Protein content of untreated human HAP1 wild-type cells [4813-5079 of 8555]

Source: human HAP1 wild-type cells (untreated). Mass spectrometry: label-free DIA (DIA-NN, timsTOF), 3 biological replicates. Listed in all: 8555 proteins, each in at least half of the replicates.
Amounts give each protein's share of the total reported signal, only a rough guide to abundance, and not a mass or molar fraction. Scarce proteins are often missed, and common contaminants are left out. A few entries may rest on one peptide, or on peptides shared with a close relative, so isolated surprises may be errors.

ERVK-24 (Endogenous retrovirus group K member 24 Gag polyprotein): 34 ppm; ATG101 (Autophagy-related protein 101): 34 ppm; ETHE1 (Persulfide dioxygenase ETHE1, mitochondrial): 34 ppm; CHUK (Inhibitor of nuclear factor kappa-B kinase subunit alpha): 34 ppm; TRIM27 (Zinc finger protein RFP): 34 ppm; GSE1 (Genetic suppressor element 1): 34 ppm; PKN3 (Serine/threonine-protein kinase N3): 34 ppm; DNAJB12 (DnaJ homolog subfamily B member 12): 34 ppm; TGFBRAP1 (Transforming growth factor-beta receptor-associated protein 1): 34 ppm; SPECC1 (Cytospin-B): 34 ppm; ZNHIT6 (Box C/D snoRNA protein 1): 34 ppm; CCDC88C (Protein Daple): 34 ppm; MECR (Enoyl-[acyl-carrier-protein] reductase, mitochondrial): 34 ppm; DMXL2 (DmX-like protein 2): 34 ppm; PKP4 (Plakophilin-4): 34 ppm; ATP7A (Copper-transporting ATPase 1): 34 ppm; DSN1 (Kinetochore-associated protein DSN1 homolog): 34 ppm; DNAJB6 (DnaJ homolog subfamily B member 6): 34 ppm; KDM5A (Lysine-specific demethylase 5A): 34 ppm; DVL3 (Segment polarity protein dishevelled homolog DVL-3): 34 ppm; SRA1 (Steroid receptor RNA activator 1): 34 ppm; FBRS (Probable fibrosin-1): 34 ppm; DPYSL3 (Dihydropyrimidinase-related protein 3): 34 ppm; SUN1 (SUN domain-containing protein 1): 34 ppm; OPLAH (5-oxoprolinase): 34 ppm; TRIQK (Triple QxxK/R motif-containing protein): 34 ppm.
DHX32 (Putative pre-mRNA-splicing factor ATP-dependent RNA helicase DHX32): 34 ppm; P3H3 (Prolyl 3-hydroxylase 3): 34 ppm; CYP2S1 (Cytochrome P450 2S1): 34 ppm; SELENOO (Protein adenylyltransferase SelO, mitochondrial): 34 ppm; USP3 (Ubiquitin carboxyl-terminal hydrolase 3): 33 ppm; GPATCH8 (G patch domain-containing protein 8): 33 ppm; MYO18A (Unconventional myosin-XVIIIa): 33 ppm; RABL2A/RABL2B (Rab-like protein 2A): 33 ppm; ING3 (Inhibitor of growth protein 3): 33 ppm; STK38 (Serine/threonine-protein kinase 38): 33 ppm; NCOR2 (Nuclear receptor corepressor 2): 33 ppm; COMMD3 (COMM domain-containing protein 3): 33 ppm; PAN2 (PAN2-PAN3 deadenylation complex catalytic subunit PAN2): 33 ppm; PTPMT1 (Phosphatidylglycerophosphatase and protein-tyrosine phosphatase 1): 33 ppm; CADM4 (Cell adhesion molecule 4): 33 ppm; MEX3A (RNA-binding protein MEX3A): 33 ppm; RFX7 (DNA-binding protein RFX7): 33 ppm; SS18 (Protein SSXT): 33 ppm; TOR1A (Torsin-1A): 33 ppm; PTTG1 (Securin): 33 ppm; GTF2A2 (Transcription initiation factor IIA subunit 2): 33 ppm; SELENON (Selenoprotein N): 33 ppm; RDH14 (Retinol dehydrogenase 14): 33 ppm; AGO1 (Protein argonaute-1): 33 ppm; NOL12 (Nucleolar protein 12): 33 ppm; TOLLIP (Toll-interacting protein): 33 ppm.
GNPDA2 (Glucosamine-6-phosphate deaminase 2): 33 ppm; HEATR5A (HEAT repeat-containing protein 5A): 33 ppm; ANKRD16 (Ankyrin repeat domain-containing protein 16): 33 ppm; UHRF2 (E3 ubiquitin-protein ligase UHRF2): 33 ppm; STX8 (Syntaxin-8): 33 ppm; MOSPD2 (Motile sperm domain-containing protein 2): 33 ppm; DHRS11 (Dehydrogenase/reductase SDR family member 11): 33 ppm; GRIPAP1 (GRIP1-associated protein 1): 33 ppm; ZNF281 (Zinc finger protein 281): 33 ppm; INF2 (Inverted formin-2): 33 ppm; LIPE (Hormone-sensitive lipase): 33 ppm; RGS10 (Regulator of G-protein signaling 10): 33 ppm; COX20 (Cytochrome c oxidase assembly protein COX20, mitochondrial): 33 ppm; PDLIM2 (PDZ and LIM domain protein 2): 33 ppm; TUT1 (Speckle targeted PIP5K1A-regulated poly(A) polymerase): 33 ppm; NCOA6 (Nuclear receptor coactivator 6): 33 ppm; RCOR3 (REST corepressor 3): 33 ppm; SLC38A1 (Sodium-coupled neutral amino acid symporter 1): 33 ppm; TSEN54 (tRNA-splicing endonuclease subunit Sen54): 33 ppm; CLTCL1 (Clathrin heavy chain 2): 33 ppm; LAMB2 (Laminin subunit beta-2): 33 ppm; CDK13 (Cyclin-dependent kinase 13): 33 ppm; PIAS4 (E3 SUMO-protein ligase PIAS4): 33 ppm; NEDD1 (Protein NEDD1): 33 ppm; NSRP1 (Nuclear speckle splicing regulatory protein 1): 33 ppm; PDP1 ([Pyruvate dehydrogenase [acetyl-transferring]]-phosphatase 1, mitochondrial): 33 ppm.
DHX40 (Probable ATP-dependent RNA helicase DHX40): 33 ppm; MED29 (Mediator of RNA polymerase II transcription subunit 29): 33 ppm; MCCC1 (Methylcrotonoyl-CoA carboxylase subunit alpha, mitochondrial): 33 ppm; TDG (G/T mismatch-specific thymine DNA glycosylase): 33 ppm; CNOT10 (CCR4-NOT transcription complex subunit 10): 33 ppm; CDCA3 (Cell division cycle-associated protein 3): 33 ppm; NEBL (Nebulette): 33 ppm; TMLHE (Trimethyllysine dioxygenase, mitochondrial): 33 ppm; VRK2 (Serine/threonine-protein kinase VRK2): 33 ppm; CENPC (Centromere protein C): 33 ppm; KRT18 (Keratin, type I cytoskeletal 18): 33 ppm; SARM1 (NAD(+) hydrolase SARM1): 33 ppm; CDKN3 (Cyclin-dependent kinase inhibitor 3): 33 ppm; RAB38 (Ras-related protein Rab-38): 33 ppm; ITGB5 (Integrin beta-5): 33 ppm; TAF5 (Transcription initiation factor TFIID subunit 5): 33 ppm; SLC27A2 (Long-chain fatty acid transport protein 2): 33 ppm; KCTD12 (BTB/POZ domain-containing protein KCTD12): 33 ppm; NEK6 (Serine/threonine-protein kinase Nek6): 33 ppm; SLC11A2 (Natural resistance-associated macrophage protein 2): 33 ppm; NEDD4 (E3 ubiquitin-protein ligase NEDD4): 33 ppm; DGKA (Diacylglycerol kinase alpha): 33 ppm; TRIM38 (E3 ubiquitin-protein ligase TRIM38): 33 ppm; PI4K2A (Phosphatidylinositol 4-kinase type 2-alpha): 33 ppm; RCHY1 (RING finger and CHY zinc finger domain-containing protein 1): 33 ppm; LRRFIP2 (Leucine-rich repeat flightless-interacting protein 2): 33 ppm.
SETMAR (Histone-lysine N-methyltransferase SETMAR): 33 ppm; SRSF4 (Serine/arginine-rich splicing factor 4): 33 ppm; PIKFYVE (1-phosphatidylinositol 3-phosphate 5-kinase): 33 ppm; Mgu (Uroporphyrinogen-III synthase): 33 ppm; HINT3 (Adenosine 5'-monophosphoramidase HINT3): 33 ppm; CAMSAP1 (Calmodulin-regulated spectrin-associated protein 1): 32 ppm; TPPP3 (Tubulin polymerization-promoting protein family member 3): 32 ppm; RICTOR (Rapamycin-insensitive companion of mTOR): 32 ppm; MED28 (Mediator of RNA polymerase II transcription subunit 28): 32 ppm; CCDC106 (Coiled-coil domain-containing protein 106): 32 ppm; ICE2 (Little elongation complex subunit 2): 32 ppm; ECE1 (Endothelin-converting enzyme 1): 32 ppm; ATP6V0A2 (V-type proton ATPase 116 kDa subunit a 2): 32 ppm; ASB3 (Ankyrin repeat and SOCS box protein 3): 32 ppm; ARMC5 (Armadillo repeat-containing protein 5): 32 ppm; SMTN (Smoothelin): 32 ppm; BARD1 (BRCA1-associated RING domain protein 1): 32 ppm; PPCS (Phosphopantothenate--cysteine ligase): 32 ppm; MRPS30 (Large ribosomal subunit protein mL65): 32 ppm; MASTL (Serine/threonine-protein kinase greatwall): 32 ppm; GKAP1 (G kinase-anchoring protein 1): 32 ppm; GOLPH3L (Golgi phosphoprotein 3-like): 32 ppm; QRSL1 (Glutamyl-tRNA(Gln) amidotransferase subunit A, mitochondrial): 32 ppm; NUBPL (Iron-sulfur cluster transfer protein NUBPL): 32 ppm; MCRIP1 (Mapk-regulated corepressor-interacting protein 1): 32 ppm; GFOD1 (Glucose-fructose oxidoreductase domain-containing protein 1): 32 ppm.
POLR2J (DNA-directed RNA polymerase II subunit RPB11-a): 32 ppm; MTFR1L (Mitochondrial fission regulator 1-like): 32 ppm; COG3 (Conserved oligomeric Golgi complex subunit 3): 32 ppm; PEX3 (Peroxisomal biogenesis factor 3): 32 ppm; STX6 (Syntaxin-6): 32 ppm; NPTX1 (Neuronal pentraxin-1): 32 ppm; PLEKHA3 (Pleckstrin homology domain-containing family A member 3): 32 ppm; AGRN (Agrin): 32 ppm; ALG3 (Dol-P-Man:Man(5)GlcNAc(2)-PP-Dol alpha-1,3-mannosyltransferase): 32 ppm; ZNRF2 (E3 ubiquitin-protein ligase ZNRF2): 32 ppm; MICAL1 ([F-actin]-monooxygenase MICAL1): 32 ppm; ATP2B4 (Plasma membrane calcium-transporting ATPase 4): 32 ppm; FKBP15 (FK506-binding protein 15): 32 ppm; SESTD1 (SEC14 domain and spectrin repeat-containing protein 1): 32 ppm; STK38L (Serine/threonine-protein kinase 38-like): 32 ppm; SPAG7 (Sperm-associated antigen 7): 32 ppm; CDAN1 (Codanin-1): 32 ppm; MBTPS2 (Membrane-bound transcription factor site-2 protease): 32 ppm; PALS1 (Protein PALS1): 32 ppm; PWWP2A (PWWP domain-containing protein 2A): 32 ppm; ICE1 (Little elongation complex subunit 1): 32 ppm; MEN1 (Menin): 32 ppm; KIF7 (Kinesin-like protein KIF7): 32 ppm; CASP2 (Caspase-2): 32 ppm; FBXO9 (F-box only protein 9): 32 ppm; AGTPBP1 (Cytosolic carboxypeptidase 1): 32 ppm.
ALMS1 (Centrosome-associated protein ALMS1): 32 ppm; NUDT8 (Mitochondrial coenzyme A diphosphatase NUDT8): 32 ppm; WDR59 (GATOR2 complex protein WDR59): 32 ppm; ARL5B (ADP-ribosylation factor-like protein 5B): 32 ppm; INO80C (INO80 complex subunit C): 32 ppm; ATRAID (All-trans retinoic acid-induced differentiation factor): 32 ppm; SLC35F6 (Solute carrier family 35 member F6): 32 ppm; TNRC6B (Trinucleotide repeat-containing gene 6B protein): 32 ppm; CDC42EP4 (Cdc42 effector protein 4): 32 ppm; REXO1 (RNA exonuclease 1 homolog): 32 ppm; HYCC1 (Hyccin): 32 ppm; PCGF6 (Polycomb group RING finger protein 6): 32 ppm; DDHD1 (Phospholipase DDHD1): 32 ppm; ZCCHC10 (Zinc finger CCHC domain-containing protein 10): 32 ppm; MGST2 (Microsomal glutathione S-transferase 2): 32 ppm; MBTD1 (MBT domain-containing protein 1): 32 ppm; IKBKG (NF-kappa-B essential modulator): 32 ppm; WDR7 (WD repeat-containing protein 7): 32 ppm; CNOT8 (CCR4-NOT transcription complex subunit 8): 32 ppm; TMEM223 (Transmembrane protein 223): 32 ppm; MAPRE2 (Microtubule-associated protein RP/EB family member 2): 32 ppm; SLC12A4 (Solute carrier family 12 member 4): 32 ppm; MED7 (Mediator of RNA polymerase II transcription subunit 7): 32 ppm; ALKBH2 (DNA oxidative demethylase ALKBH2): 32 ppm; FASTKD2 (FAST kinase domain-containing protein 2, mitochondrial): 32 ppm; BRMS1 (Breast cancer metastasis-suppressor 1): 32 ppm.
SPAST (Spastin): 32 ppm; BOD1 (Biorientation of chromosomes in cell division protein 1): 32 ppm; EPAS1 (Endothelial PAS domain-containing protein 1): 32 ppm; COMMD8 (COMM domain-containing protein 8): 32 ppm; CKAP2L (Cytoskeleton-associated protein 2-like): 32 ppm; RALBP1 (RalA-binding protein 1): 32 ppm; TRIM3 (Tripartite motif-containing protein 3): 32 ppm; COL6A2 (Collagen alpha-2(VI) chain): 32 ppm; ANPEP (Aminopeptidase N): 32 ppm; CDK17 (Cyclin-dependent kinase 17): 32 ppm; MAPKAPK2 (MAP kinase-activated protein kinase 2): 32 ppm; ANKRD40 (Ankyrin repeat domain-containing protein 40): 32 ppm; ALG6 (Dolichyl pyrophosphate Man9GlcNAc2 alpha-1,3-glucosyltransferase): 32 ppm; SCARF2 (Scavenger receptor class F member 2): 32 ppm; RXRB (Retinoic acid receptor RXR-beta): 32 ppm; ATG4B (Cysteine protease ATG4B): 32 ppm; UBR3 (E3 ubiquitin-protein ligase UBR3): 32 ppm; FSTL1 (Follistatin-related protein 1): 32 ppm; MIB1 (E3 ubiquitin-protein ligase MIB1): 32 ppm; MID1 (E3 ubiquitin-protein ligase Midline-1): 32 ppm; KYAT1 (Kynurenine--oxoglutarate transaminase 1): 32 ppm; RBIS (Ribosomal biogenesis factor): 32 ppm; DOK1 (Docking protein 1): 32 ppm; MT-ND3 (NADH-ubiquinone oxidoreductase chain 3): 32 ppm; FAM32A (Protein FAM32A): 32 ppm; MCM10 (Protein MCM10 homolog): 32 ppm.
ZFYVE21 (Zinc finger FYVE domain-containing protein 21): 32 ppm; MZT2A (Mitotic-spindle organizing protein 2A): 32 ppm; PRUNE1 (Exopolyphosphatase PRUNE1): 32 ppm; COL1A1 (Collagen alpha-1(I) chain): 32 ppm; SMG5 (Nonsense-mediated mRNA decay factor SMG5): 32 ppm; BAIAP2 (BAR/IMD domain-containing adapter protein 2): 32 ppm; NFRKB (Nuclear factor related to kappa-B-binding protein): 31 ppm; DCAF10 (DDB1- and CUL4-associated factor 10): 31 ppm; C10orf67 (Uncharacterized protein C10orf67, mitochondrial): 31 ppm, detected in 2 of 3; RABIF (Guanine nucleotide exchange factor MSS4): 31 ppm; MTRR (Methionine synthase reductase): 31 ppm; ZFHX3 (Zinc finger homeobox protein 3): 31 ppm; MITD1 (MIT domain-containing protein 1): 31 ppm; C19orf47 (Uncharacterized protein C19orf47): 31 ppm; CHCHD10 (Coiled-coil-helix-coiled-coil-helix domain-containing protein 10, mitochondrial): 31 ppm; UNC13B (Protein unc-13 homolog B): 31 ppm; ZFP36L2 (mRNA decay activator protein ZFP36L2): 31 ppm; RPS19BP1 (Active regulator of SIRT1): 31 ppm; ZNF48 (Zinc finger protein 48): 31 ppm; USP36 (Ubiquitin carboxyl-terminal hydrolase 36): 31 ppm; MAPK9 (Mitogen-activated protein kinase 9): 31 ppm; PKP2 (Plakophilin-2): 31 ppm; GADD45GIP1 (Large ribosomal subunit protein mL64): 31 ppm; CRYL1 (Lambda-crystallin homolog): 31 ppm; TRPT1 (tRNA 2'-phosphotransferase 1): 31 ppm; CTSA (Lysosomal protective protein): 31 ppm.
HMGCL (Hydroxymethylglutaryl-CoA lyase, mitochondrial): 31 ppm; SLC7A6OS (Probable RNA polymerase II nuclear localization protein SLC7A6OS): 31 ppm; SKI (Ski oncogene): 31 ppm; ZNF346 (Zinc finger protein 346): 31 ppm; ARHGEF26 (Rho guanine nucleotide exchange factor 26): 31 ppm; TEX30 (Testis-expressed protein 30): 31 ppm; HMOX1 (Heme oxygenase 1): 31 ppm; KCMF1 (E3 ubiquitin-protein ligase KCMF1): 31 ppm; ARG2 (Arginase-2, mitochondrial): 31 ppm; ACTR8 (Actin-related protein 8): 31 ppm; OSBPL2 (Oxysterol-binding protein-related protein 2): 31 ppm; RDH10 (Retinol dehydrogenase 10): 31 ppm; SZT2 (KICSTOR complex protein SZT2): 31 ppm; PHF10 (PHD finger protein 10): 31 ppm; EIF4ENIF1 (Eukaryotic translation initiation factor 4E transporter): 31 ppm; ADGRE5 (Adhesion G protein-coupled receptor E5): 31 ppm; MAP4K3 (Mitogen-activated protein kinase kinase kinase kinase 3): 31 ppm; ZNF362 (Zinc finger protein 362): 31 ppm; TCF12 (Transcription factor 12): 31 ppm; SINHCAF (SIN3-HDAC complex-associated factor): 31 ppm; HYPK (Huntingtin-interacting protein K): 31 ppm; SPATS2L (SPATS2-like protein): 31 ppm; ATE1 (Arginyl-tRNA--protein transferase 1): 31 ppm; HIF1AN (Hypoxia-inducible factor 1-alpha inhibitor): 31 ppm; AIF1L (Allograft inflammatory factor 1-like): 31 ppm; PPP1R9B (Neurabin-2): 31 ppm.
COG1 (Conserved oligomeric Golgi complex subunit 1): 31 ppm; DGKZ (Diacylglycerol kinase zeta): 31 ppm; SNX18 (Sorting nexin-18): 31 ppm; GPAM (Glycerol-3-phosphate acyltransferase 1, mitochondrial): 31 ppm; DMXL1 (DmX-like protein 1): 31 ppm; SUPT7L (STAGA complex 65 subunit gamma): 31 ppm; MAST2 (Microtubule-associated serine/threonine-protein kinase 2): 31 ppm.